# Sus scrofa FLII (FLII actin remodeling protein)

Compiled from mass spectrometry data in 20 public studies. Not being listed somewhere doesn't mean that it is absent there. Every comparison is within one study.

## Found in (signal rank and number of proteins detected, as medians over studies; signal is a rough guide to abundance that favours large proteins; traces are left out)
glomerulus; no. 54 of 1400 (1 study)
airway leukocytes; no. 240 of 2400 (1 study)
cerebrospinal fluid; no. 190 of 740 (1 study)
lung upper lobe; no. 400 of 2900 (1 study)
lung lower lobe; no. 430 of 3200 (1 study)
endometrium; no. 750 of 5100 (1 study)
anterior pituitary cells; no. 900 of 6400 (1 study)
heart; no. 550 of 2400 (1 study)
pancreatic ductal organoids; no. 1200 of 8300 (1 study)
skeletal muscle; no. 820 of 3000 (1 study)
pituitary gland; no. 1300 of 6400 (1 study)
heart left ventricle; no. 980 of 3500 (1 study)
pancreas; no. 1500 of 6500 (2 studies, 1000 to 2000)
proximal colon; no. 1100 of 3500 (1 study)
lung; no. 1300 of 4200 (2 studies, 1200 to 1400)
stomach pylorus; no. 1200 of 3000 (1 study)
distal colon; no. 1200 of 3200 (1 study)
caudate nucleus; no. 1800 of 5100 (1 study)
lung; no. 1700 of 4600 (1 study)
liver; no. 2100 of 5600 (1 study)
cecum; no. 1700 of 3500 (1 study)
stomach fundus; no. 1400 of 2400 (1 study)
granulosa cells; no. 1700 of 3100 (1 study)
kidney; no. 1900 of 3300 (1 study)
cerebral cortex; no. 2200 of 4600 (1 study)
longissimus dorsi muscle; no. 2400 of 5100 (1 study)
jejunum; no. 2000 of 3500 (1 study)